Title: Fkbp11, peptidylprolyl isomerase, Rattus norvegicus

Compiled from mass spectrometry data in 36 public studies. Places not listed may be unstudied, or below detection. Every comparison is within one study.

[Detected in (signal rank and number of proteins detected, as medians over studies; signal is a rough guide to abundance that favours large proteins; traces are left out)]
  submandibular gland | no. 110 of 4700 (1 study)
  prostate | no. 300 of 3900 (1 study)
  bone marrow mesenchymal stromal cells | no. 1100 of 7300 (1 study)
  liver microtissues | no. 450 of 880 (1 study)
  INS-1E cells | no. 1300 of 6300 (2 studies, 1100 to 1400)
  RCS cells | no. 920 of 3400 (1 study)
  periodontal ligament | no. 400 of 600 (1 study)
  liver | no. 1100 of 3700 (5 studies, 1000 to 1700)
  biotube graft | no. 940 of 1600 (1 study)
  atrial cardiomyocytes | no. 1900 of 4400 (1 study)
  NR8383 cells | no. 2400 of 6000 (1 study)
  cardiac fibroblasts | no. 1700 of 2800 (1 study)
  lung | no. 3100 of 7600 (2 studies)
  cultured neuronal cells | no. 2900 of 6300 (1 study)
  cardiomyocytes | no. 2500 of 4700 (2 studies, 1900 to 3100)
  astrocytes | no. 2300 of 3700 (1 study)
  INS-1 cells | no. 2700 of 5000 (1 study)
  glomerulus | no. 3400 of 6200 (1 study)
  kidney | no. 3900 of 7600 (2 studies, 3200 to 4600)
  neurointermediate lobe of pituitary | no. 4100 of 7400 (2 studies, 2800 to 5400)
  heart | no. 4000 of 6500 (2 studies, 3500 to 4500)
  kidney tubules | no. 4000 of 5900 (1 study)

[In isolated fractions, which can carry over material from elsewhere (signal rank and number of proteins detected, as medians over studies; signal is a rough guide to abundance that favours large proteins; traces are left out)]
  INS-1E cells, membranes | no. 660 of 9300 (1 study)
  liver, microsomes | no. 1400 of 5400 (1 study)
  INS-1E cells, nucleus | no. 2800 of 9300 (1 study)

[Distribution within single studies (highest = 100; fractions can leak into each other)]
  microvascular fragment spheroids 100, angiotumoroids 46, tumor cell spheroids 28
  fractions of INS-1E cells: membranes 100, whole 43, nucleus 14

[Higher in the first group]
  angiotumoroid (tumor cells plus microvascular fragments) vs tumor cell spheroid [angiotumoroids of primary rat breast tumor cells co-cultured with adipose-derived microvascular fragments in low-attachment culture vs spheroids of primary rat breast tumor cells grown in low-attachment culture]: 1.5-fold (n=4)
  bile acid diet (1% w/w, 10 days) vs control diet [colonic epithelial cells isolated from male Wistar Munich rats]: 1.4-fold (n=5)
  pregnancy (day 18 of gestation) vs non-pregnant [liver of adult female Wistar rats]: 1.6-fold (n=7)
  Tbx18 transduction vs GFP transduction [neonatal rat ventricular myocytes in culture]: 1.4-fold (n=5)

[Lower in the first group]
  angiotumoroid (tumor cells plus microvascular fragments) vs microvascular fragment spheroid [angiotumoroids of primary rat breast tumor cells co-cultured with adipose-derived microvascular fragments in low-attachment culture vs spheroids of rat adipose-derived microvascular fragments grown in low-attachment culture]: 2.1-fold (n=4)
  3 days of differentiation vs undifferentiated myoblasts [membrane-enriched fraction of rat L6 myoblast cell line differentiated into myotubes]: 1.5-fold (n=3)
  7-day myotubes vs undifferentiated myoblasts [membrane-enriched fraction of rat L6 myoblast cell line differentiated into myotubes]: 1.7-fold (n=3)
  3D spheroid culture vs 2D monolayer culture [primary cells from DMBA-induced mammary tumours of female Wistar rats, expanded in culture]: 1.8-fold (n=5)

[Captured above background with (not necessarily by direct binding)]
  UV crosslinking vs no UV, after pacSph labelling [streptavidin pull-downs of pacSph-labelled sphingolipid-protein complexes from Sgpl1-knockout rat Ins1E cells]: 9.4-fold (n=4, technical repeats)

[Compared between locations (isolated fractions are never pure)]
  brain vs liver [Rattus norvegicus]: quantified only in liver (n=3)
  membrane fraction vs total lysate [Rattus norvegicus INS-1E cells]: 1.9-fold higher (n=3)
  nucleus vs total lysate [Rattus norvegicus INS-1E cells]: 2.8-fold lower (n=3)
  kidney vs liver [Rattus norvegicus]: quantified only in liver (n=3)